**Regulator of sigma D (rsd) in Escherichia coli**

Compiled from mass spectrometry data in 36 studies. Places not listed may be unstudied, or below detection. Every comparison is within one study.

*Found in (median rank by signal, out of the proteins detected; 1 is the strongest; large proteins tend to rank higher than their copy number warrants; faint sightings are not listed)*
• cultured cells  no. 1000 of 2000 (28 studies, middle half 850 to 1100)
• cultured cells (Escherichia coli with Escherichia phage hildybeyeler)  no. 1200 of 2400 (1 study)
• biofilm  no. 1100 of 2100 (2 studies, 1000 to 1200)
• cultured cells (Escherichia coli with Piromyces finnis)  no. 1000 of 1600 (1 study)
• cultured cells (Escherichia coli with Escherichia virus T7)  no. 1700 of 2700 (1 study)

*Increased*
• Escherichia coli K-12 MG1655 cells; L31 deletion vs wild type: 9.8-fold (n=3)
• Escherichia coli K-12 cells; editing-deficient IleRS vs wild-type IleRS, both with clpB deletion and valine added: 1.7-fold (n=4)
• uropathogenic Escherichia coli CFT073 cells grown in MOPS glucose minimal medium; aerobic vs anaerobic growth, wild type: 2.8-fold (n=3)
• Escherichia coli K-12 MG1655 cells grown in MOPS glucose minimal medium; aerobic vs anaerobic growth, wild type: 2.7-fold (n=3)
• engineered formatotrophic Escherichia coli K4 strains carrying the mevalonate pathway plasmid; evolved K4Me2 vs K4e parental strain, during mevalonate production: 1.9-fold (n=4)

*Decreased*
• Escherichia coli W3110 Δrha cells carrying a rhamnose-inducible expression vector, grown in LB; periplasmic hGH production (DsbA signal peptide) vs empty vector: quantified only in empty vector (n=3)
• Escherichia coli W3110 Δrha cells carrying a rhamnose-inducible expression vector, grown in LB; periplasmic hGH production (Hbp signal peptide) vs empty vector: quantified only in empty vector (n=3)
• Escherichia coli W3110 Δrha cells carrying a rhamnose-inducible expression vector, grown in LB; periplasmic hGH production (PhoA signal peptide) vs empty vector: quantified only in empty vector (n=3)
• Escherichia coli K-12 cells growing in LB; 90 min outgrowth vs stationary phase (0 min): 4.3-fold (n=2)
• Escherichia coli K-12 MG1655 cells grown in Gutnick minimal medium and nitrogen-starved for 24 h; hfq deletion vs wild type: 1.6-fold (n=3)
• Escherichia coli ATCC 25922 grown to early stationary phase in Mueller-Hinton broth; nitroxoline-resistant mutant M1 vs wild type: 1.5-fold (n=4)
• Escherichia coli ATCC 25922 grown to early stationary phase in Mueller-Hinton broth; nitroxoline-resistant mutant M7 vs wild type: 1.8-fold (n=4)
• Escherichia coli ATCC 25922 grown to early stationary phase in Mueller-Hinton broth; nitroxoline-resistant mutant M10 vs wild type: 1.8-fold (n=4)
• Escherichia coli K-12 MG1655 cultures; lon E240K suppressor vs rnpA49 parent, both at 30 C: 3-fold (n=2)
• Escherichia coli K-12 MG1655 cultures; lon E240K suppressor vs rnpA49 parent, both at 40 C: 3.2-fold (n=2)
• Escherichia coli ATCC 25922 cells grown in LB to early stationary phase; corramycin (0.125x MIC) vs DMSO: 2.4-fold (n=4)
• Escherichia coli cells grown in M9 minimal medium; glucose plus casamino acids vs glucose only, strain LY177: 1.7-fold (n=3)

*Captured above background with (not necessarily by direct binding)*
• probe-labelled proteins enriched from live Escherichia coli K12 ΔpdxJ cells; PL8 probe enrichment vs DMSO: 2.2-fold (n=3)
• anti-FLAG pull-downs from formaldehyde-crosslinked Escherichia coli MG1655 cultures; RpoC-3xFLAG pull-down vs no-FLAG control pull-down: 3.7-fold (n=3)